## Rattus norvegicus Skiv2l (Ski2-like RNA helicase)

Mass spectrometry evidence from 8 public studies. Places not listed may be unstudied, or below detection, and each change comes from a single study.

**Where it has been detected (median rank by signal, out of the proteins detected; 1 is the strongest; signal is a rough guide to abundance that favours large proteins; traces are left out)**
neurointermediate lobe of pituitary — no. 650 of 7400 (2 studies, 590 to 720)
heart primordium — no. 1100 of 7200 (1 study)
primitive heart tube — no. 1500 of 7100 (1 study)
cardiomyocytes — no. 1400 of 5500 (1 study)
spermatids — no. 1300 of 4200 (1 study)
spermatocytes — no. 1300 of 4300 (1 study)
Sertoli cells — no. 1500 of 4400 (1 study)
left atrium — no. 2000 of 5600 (1 study)
left ventricle — no. 2000 of 5400 (1 study)
right atrium — no. 2100 of 5700 (1 study)
right ventricle — no. 2100 of 5300 (1 study)
R28 cells — no. 2000 of 4200 (1 study)

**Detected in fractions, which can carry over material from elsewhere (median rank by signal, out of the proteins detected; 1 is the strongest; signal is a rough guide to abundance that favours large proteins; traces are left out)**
L6 myoblasts, membranes — no. 1300 of 6200 (1 study)